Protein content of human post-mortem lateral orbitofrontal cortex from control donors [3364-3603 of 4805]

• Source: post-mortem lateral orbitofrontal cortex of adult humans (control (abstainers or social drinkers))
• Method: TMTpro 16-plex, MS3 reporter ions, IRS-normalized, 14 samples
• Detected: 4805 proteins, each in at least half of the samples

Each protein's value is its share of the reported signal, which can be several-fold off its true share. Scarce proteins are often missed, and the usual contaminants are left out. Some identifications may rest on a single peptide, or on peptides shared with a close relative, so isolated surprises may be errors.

| symbol | protein name | amount (ppm) |
| --- | --- | --- |
| COPZ1 | Coatomer subunit zeta-1 | 6.8 |
| SMC1A | Structural maintenance of chromosomes protein 1A | 6.8 |
| HNRNPF | Heterogeneous nuclear ribonucleoprotein F | 6.8 |
| MRPS10 | Small ribosomal subunit protein uS10m | 6.8 |
| CD99 | CD99 antigen | 6.8 |
| HTATSF1 | 17S U2 SnRNP complex component HTATSF1 | 6.8 |
| SF3A2 | Splicing factor 3A subunit 2 | 6.8 |
| AARS2 | Alanine--tRNA ligase, mitochondrial | 6.7 |
| TCEAL3 | Transcription elongation factor A protein-like 3 | 6.7 |
| NUDCD2 | NudC domain-containing protein 2 | 6.7 |
| B3GAT3 | Galactosylgalactosylxylosylprotein 3-beta-glucuronosyltransferase 3 | 6.7 |
| SNX17 | Sorting nexin-17 | 6.7 |
| TTC9 | Tetratricopeptide repeat protein 9A | 6.7 |
| MYG1 | MYG1 exonuclease | 6.7 |
| VPS51 | Vacuolar protein sorting-associated protein 51 homolog | 6.7 |
| LRRC7 | Leucine-rich repeat-containing protein 7 | 6.7 |
| MCF2L | Guanine nucleotide exchange factor DBS | 6.7 |
| CRPPA | D-ribitol-5-phosphate cytidylyltransferase | 6.6 |
| PCDH10 | Protocadherin-10 | 6.6 |
| OSBP2 | Oxysterol-binding protein 2 | 6.6 |
| STRADA | STE20-related kinase adapter protein alpha | 6.6 |
| COPE | Coatomer subunit epsilon | 6.6 |
| USP8 | Ubiquitin carboxyl-terminal hydrolase 8 | 6.6 |
| AP3S2 | AP-3 complex subunit sigma-2 | 6.6 |
| GMPPA | Mannose-1-phosphate guanylyltransferase regulatory subunit alpha | 6.6 |
| SLC2A5 | Solute carrier family 2, facilitated glucose transporter member 5 | 6.6 |
| ATG5 | Autophagy protein 5 | 6.6 |
| ERMP1 | Endoplasmic reticulum metallopeptidase 1 | 6.6 |
| PIK3CA | Phosphatidylinositol 4,5-bisphosphate 3-kinase catalytic subunit alpha isoform | 6.6 |
| ALS2 | Alsin | 6.6 |
| GLMN | Glomulin | 6.6 |
| RHBDD2 | Rhomboid domain-containing protein 2 | 6.5 |
| SLC9A7 | Sodium/hydrogen exchanger 7 | 6.5 |
| ENPP4 | Bis(5'-adenosyl)-triphosphatase ENPP4 | 6.5 |
| POLR2E | DNA-directed RNA polymerases I, II, and III subunit RPABC1 | 6.5 |
| LYRM7 | Complex III assembly factor LYRM7 | 6.5 |
| TMED4 | Transmembrane emp24 domain-containing protein 4 | 6.5 |
| SGCD | Delta-sarcoglycan | 6.5 |
| CLIC1 | Chloride intracellular channel protein 1 | 6.5 |
| BAG4 | BAG family molecular chaperone regulator 4 | 6.5 |
| TIAM1 | Rho guanine nucleotide exchange factor TIAM1 | 6.5 |
| GOLGA7 | Golgin subfamily A member 7 | 6.5 |
| UMPS | Uridine 5'-monophosphate synthase | 6.5 |
| RBBP4 | Histone-binding protein RBBP4 | 6.5 |
| NAA35 | N-alpha-acetyltransferase 35, NatC auxiliary subunit | 6.5 |
| MTIF2 | Translation initiation factor IF-2, mitochondrial | 6.5 |
| ZMPSTE24 | CAAX prenyl protease 1 homolog | 6.5 |
| ABCF1 | ATP-binding cassette sub-family F member 1 | 6.4 |
| RPL35 | Large ribosomal subunit protein uL29 | 6.4 |
| COL14A1 | Collagen alpha-1(XIV) chain | 6.4 |
| LMCD1 | LIM and cysteine-rich domains protein 1 | 6.4 |
| SETD3 | Actin-histidine N-methyltransferase | 6.4 |
| KIAA0930 | Uncharacterized protein KIAA0930 | 6.4 |
| PBDC1 | Protein PBDC1 | 6.4 |
| RP2 | Protein XRP2 | 6.4 |
| CHMP2B | Charged multivesicular body protein 2b | 6.4 |
| UBXN7 | UBX domain-containing protein 7 | 6.4 |
| P2RY12 | P2Y purinoceptor 12 | 6.4 |
| DAB2IP | Disabled homolog 2-interacting protein | 6.4 |
| GAA | Lysosomal alpha-glucosidase | 6.4 |
| AKR1C1 | Aldo-keto reductase family 1 member C1 | 6.4 |
| VPS41 | Vacuolar protein sorting-associated protein 41 homolog | 6.3 |
| U2AF1 | Splicing factor U2AF 35 kDa subunit | 6.3 |
| MDP1 | Magnesium-dependent phosphatase 1 | 6.3 |
| MRPS23 | Small ribosomal subunit protein mS23 | 6.3 |
| TMEM263 | Transmembrane protein 263 | 6.3 |
| BAALC | Brain and acute leukemia cytoplasmic protein | 6.3 |
| PDLIM7 | PDZ and LIM domain protein 7 | 6.3 |
| PIK3C2A | Phosphatidylinositol 4-phosphate 3-kinase C2 domain-containing subunit alpha | 6.3 |
| CDH4 | Cadherin-4 | 6.3 |
| FXR1 | RNA-binding protein FXR1 | 6.3 |
| DHRS7B | Dehydrogenase/reductase SDR family member 7B | 6.2 |
| NAT8L | N-acetylaspartate synthetase | 6.2 |
| RAB33B | Ras-related protein Rab-33B | 6.2 |
| AKT1 | RAC-alpha serine/threonine-protein kinase | 6.2 |
| ANP32E | Acidic leucine-rich nuclear phosphoprotein 32 family member E | 6.2 |
| SORBS3 | Vinexin | 6.2 |
| SCYL2 | SCY1-like protein 2 | 6.2 |
| RGS7BP | Regulator of G-protein signaling 7-binding protein | 6.2 |
| ADCY9 | Adenylate cyclase type 9 | 6.2 |
| SCFD2 | Sec1 family domain-containing protein 2 | 6.2 |
| EPB41 | Protein 4.1 | 6.2 |
| SCD5 | Stearoyl-CoA desaturase 5 | 6.2 |
| UBE2D1 | Ubiquitin-conjugating enzyme E2 D1 | 6.2 |
| FAM120B | Constitutive coactivator of peroxisome proliferator-activated receptor gamma | 6.2 |
| MIA2 | Melanoma inhibitory activity protein 2 | 6.1 |
| TMEM63C | Osmosensitive cation channel TMEM63C | 6.1 |
| RAB33A | Ras-related protein Rab-33A | 6.1 |
| LSM8 | U6 snRNA-associated Sm-like protein LSm8 | 6.1 |
| DAAM2 | Disheveled-associated activator of morphogenesis 2 | 6.1 |
| CNDP1 | Beta-Ala-His dipeptidase | 6.1 |
| SHOC2 | Leucine-rich repeat protein SHOC-2 | 6.1 |
| GPC4 | Glypican-4 | 6.1 |
| GUCY1A1 | Guanylate cyclase soluble subunit alpha-1 | 6 |
| CACNB1 | Voltage-dependent L-type calcium channel subunit beta-1 | 6 |
| HSD17B11 | Estradiol 17-beta-dehydrogenase 11 | 6 |
| ACP2 | Lysosomal acid phosphatase | 6 |
| UBQLN2 | Ubiquilin-2 | 6 |
| CERS6 | Ceramide synthase 6 | 6 |
| ACBD6 | Acyl-CoA-binding domain-containing protein 6 | 6 |
| SOD3 | Extracellular superoxide dismutase [Cu-Zn] | 6 |
| IFT27 | Intraflagellar transport protein 27 homolog | 6 |
| PLCD3 | 1-phosphatidylinositol 4,5-bisphosphate phosphodiesterase delta-3 | 6 |
| DPP9 | Dipeptidyl peptidase 9 | 6 |
| BTF3 | Transcription factor BTF3 | 6 |
| HAX1 | HCLS1-associated protein X-1 | 5.9 |
| NRAS | GTPase NRas | 5.9 |
| F8A1 | 40-kDa huntingtin-associated protein | 5.9 |
| DNAJC3 | DnaJ homolog subfamily C member 3 | 5.9 |
| MICU3 | Calcium uptake protein 3, mitochondrial | 5.9 |
| SLC27A1 | Long-chain fatty acid transport protein 1 | 5.9 |
| DHODH | Dihydroorotate dehydrogenase (quinone), mitochondrial | 5.9 |
| OGFRL1 | Opioid growth factor receptor-like protein 1 | 5.9 |
| EIF2A | Eukaryotic translation initiation factor 2A | 5.9 |
| NUAK1 | NUAK family SNF1-like kinase 1 | 5.9 |
| G3BP1 | Ras GTPase-activating protein-binding protein 1 | 5.8 |
| DIS3L2 | DIS3-like exonuclease 2 | 5.8 |
| KPNA1 | Importin subunit alpha-5 | 5.8 |
| EMC2 | ER membrane protein complex subunit 2 | 5.8 |
| SRP14 | Signal recognition particle 14 kDa protein | 5.8 |
| TRAPPC11 | Trafficking protein particle complex subunit 11 | 5.8 |
| CASTOR2 | Cytosolic arginine sensor for mTORC1 subunit 2 | 5.8 |
| AKAP8L | A-kinase anchor protein 8-like | 5.8 |
| AGTPBP1 | Cytosolic carboxypeptidase 1 | 5.8 |
| MAGOH | Protein mago nashi homolog | 5.8 |
| INSR | Insulin receptor | 5.8 |
| TSC22D3 | TSC22 domain family protein 3 | 5.8 |
| SAFB2 | Scaffold attachment factor B2 | 5.7 |
| CACNB3 | Voltage-dependent L-type calcium channel subunit beta-3 | 5.7 |
| PPP1R16B | Protein phosphatase 1 regulatory inhibitor subunit 16B | 5.7 |
| HCFC1 | Host cell factor 1 | 5.7 |
| DPM1 | Dolichol-phosphate mannosyltransferase subunit 1 | 5.7 |
| PPM1K | Protein phosphatase Mn(2+)-dependent 1K | 5.7 |
| MRPL58 | Large ribosomal subunit protein mL62 | 5.7 |
| LUM | Lumican | 5.7 |
| SNAPIN | SNARE-associated protein Snapin | 5.7 |
| PLBD2 | Putative phospholipase B-like 2 | 5.7 |
| VTI1A | Vesicle transport through interaction with t-SNAREs homolog 1A | 5.7 |
| YME1L1 | ATP-dependent zinc metalloprotease YME1L1 | 5.7 |
| CDKN1B | Cyclin-dependent kinase inhibitor 1B | 5.7 |
| CEP152 | Centrosomal protein of 152 kDa | 5.7 |
| GIMAP4 | GTPase IMAP family member 4 | 5.7 |
| TRAF2 | TNF receptor-associated factor 2 | 5.6 |
| DKC1 | H/ACA ribonucleoprotein complex subunit DKC1 | 5.6 |
| CCDC47 | PAT complex subunit CCDC47 | 5.6 |
| RCAN1 | Calcipressin-1 | 5.6 |
| MARK2 | Serine/threonine-protein kinase MARK2 | 5.6 |
| MRPS26 | Small ribosomal subunit protein mS26 | 5.6 |
| EDC4 | Enhancer of mRNA-decapping protein 4 | 5.6 |
| NTMT1 | N-terminal Xaa-Pro-Lys N-methyltransferase 1 | 5.6 |
| LETMD1 | LETM1 domain-containing protein 1 | 5.6 |
| FAM171A1 | Protein FAM171A1 | 5.6 |
| CYGB | Cytoglobin | 5.6 |
| HECTD1 | E3 ubiquitin-protein ligase HECTD1 | 5.6 |
| FKBP5 | Peptidyl-prolyl cis-trans isomerase FKBP5 | 5.6 |
| SPTLC1 | Serine palmitoyltransferase 1 | 5.6 |
| SERPINC1 | Antithrombin-III | 5.6 |
| MRPS31 | Small ribosomal subunit protein mS31 | 5.6 |
| GPNMB | Transmembrane glycoprotein NMB | 5.6 |
| DOCK1 | Dedicator of cytokinesis protein 1 | 5.6 |
| PELO | Protein pelota homolog | 5.6 |
| HDHD5 | Haloacid dehalogenase-like hydrolase domain-containing 5 | 5.6 |
| DCN | Decorin | 5.6 |
| LAMA5 | Laminin subunit alpha-5 | 5.5 |
| IPO11 | Importin-11 | 5.5 |
| TSPAN15 | Tetraspanin-15 | 5.5 |
| GTF2I | General transcription factor II-I | 5.5 |
| DDI2 | Protein DDI1 homolog 2 | 5.5 |
| CPPED1 | Serine/threonine-protein phosphatase CPPED1 | 5.5 |
| SLC38A3 | Sodium-coupled neutral amino acid transporter 3 | 5.5 |
| WARS2 | Tryptophan--tRNA ligase, mitochondrial | 5.4 |
| TNFAIP8L3 | Tumor necrosis factor alpha-induced protein 8-like protein 3 | 5.4 |
| RBM39 | RNA-binding protein 39 | 5.4 |
| BSCL2 | Seipin | 5.4 |
| DZIP1 | Cilium assembly protein DZIP1 | 5.4 |
| AIMP2 | Aminoacyl tRNA synthase complex-interacting multifunctional protein 2 | 5.4 |
| GBA1 | Lysosomal acid glucosylceramidase | 5.4 |
| SLC22A17 | Solute carrier family 22 member 17 | 5.4 |
| CTSA | Lysosomal protective protein | 5.4 |
| HSPA1L | Heat shock 70 kDa protein 1-like | 5.4 |
| SNX7 | Sorting nexin-7 | 5.4 |
| MSMO1 | Methylsterol monooxygenase 1 | 5.3 |
| NOVA2 | RNA-binding protein Nova-2 | 5.3 |
| MRI1 | Methylthioribose-1-phosphate isomerase | 5.3 |
| SLC12A1 | Solute carrier family 12 member 1 | 5.3 |
| RABIF | Guanine nucleotide exchange factor MSS4 | 5.3 |
| ARPP21 | cAMP-regulated phosphoprotein 21 | 5.3 |
| VPS9D1 | VPS9 domain-containing protein 1 | 5.3 |
| PI4K2A | Phosphatidylinositol 4-kinase type 2-alpha | 5.3 |
| AP1M2 | AP-1 complex subunit mu-2 | 5.3 |
| OGFR | Opioid growth factor receptor | 5.3 |
| AIF1 | Allograft inflammatory factor 1 | 5.3 |
| SUMF2 | Inactive C-alpha-formylglycine-generating enzyme 2 | 5.3 |
| SMYD3 | Histone-lysine N-methyltransferase SMYD3 | 5.3 |
| PRP4K | Serine/threonine-protein kinase PRP4 homolog | 5.3 |
| OPLAH | 5-oxoprolinase | 5.3 |
| CAND2 | Cullin-associated NEDD8-dissociated protein 2 | 5.3 |
| IFIT5 | Interferon-induced protein with tetratricopeptide repeats 5 | 5.3 |
| PABPC1L2A | Polyadenylate-binding protein 1-like 2 | 5.3 |
| GOLGA4 | Golgin subfamily A member 4 | 5.3 |
| DHTKD1 | 2-oxoadipate dehydrogenase complex component E1 | 5.3 |
| PPP1R3F | Protein phosphatase 1 regulatory subunit 3F | 5.2 |
| TBC1D4 | TBC1 domain family member 4 | 5.2 |
| SLC7A8 | Large neutral amino acids transporter small subunit 2 | 5.2 |
| NSDHL | Sterol-4-alpha-carboxylate 3-dehydrogenase, decarboxylating | 5.2 |
| NDUFV3 | NADH dehydrogenase [ubiquinone] flavoprotein 3, mitochondrial | 5.2 |
| IGLON5 | IgLON family member 5 | 5.2 |
| FGF1 | Fibroblast growth factor 1 | 5.1 |
| NUP50 | Nuclear pore complex protein Nup50 | 5.1 |
| GPRIN3 | G protein-regulated inducer of neurite outgrowth 3 | 5.1 |
| MRPL47 | Large ribosomal subunit protein uL29m | 5.1 |
| CHTOP | Chromatin target of PRMT1 protein | 5.1 |
| BNC2 | Zinc finger protein basonuclin-2 | 5.1 |
| ARMC6 | Armadillo repeat-containing protein 6 | 5.1 |
| PTPRB | Receptor-type tyrosine-protein phosphatase beta | 5.1 |
| TEX2 | Testis-expressed protein 2 | 5.1 |
| SLC6A7 | Sodium-dependent proline transporter | 5.1 |
| SNRPB2 | U2 small nuclear ribonucleoprotein B'' | 5.1 |
| PRRC2C | Protein PRRC2C | 5.1 |
| CAPS | Calcyphosin | 5.1 |
| GET1 | Guided entry of tail-anchored proteins factor 1 | 5.1 |
| GAB2 | GRB2-associated-binding protein 2 | 5 |
| JAGN1 | Protein jagunal homolog 1 | 5 |
| SEMA7A | Semaphorin-7A | 5 |
| AIF1L | Allograft inflammatory factor 1-like | 5 |
| SCRN2 | Secernin-2 | 5 |
| MRPL27 | Large ribosomal subunit protein bL27m | 5 |
| TMEM63B | Mechanosensitive cation channel TMEM63B | 5 |
| MRPS34 | Small ribosomal subunit protein mS34 | 5 |
| MRPL41 | Large ribosomal subunit protein mL41 | 5 |
| SPCS2 | Signal peptidase complex subunit 2 | 5 |
| SURF6 | Surfeit locus protein 6 | 5 |
| CYTH3 | Cytohesin-3 | 5 |
| ITM2C | Integral membrane protein 2C | 4.9 |
| FAM171A2 | Protein FAM171A2 | 4.9 |
| TCERG1 | Transcription elongation regulator 1 | 4.9 |
| SNF8 | Vacuolar-sorting protein SNF8 | 4.9 |
| MRPL46 | Large ribosomal subunit protein mL46 | 4.9 |
| ALDH1A2 | Retinal dehydrogenase 2 | 4.9 |
| DENND10 | DENN domain-containing protein 10 | 4.9 |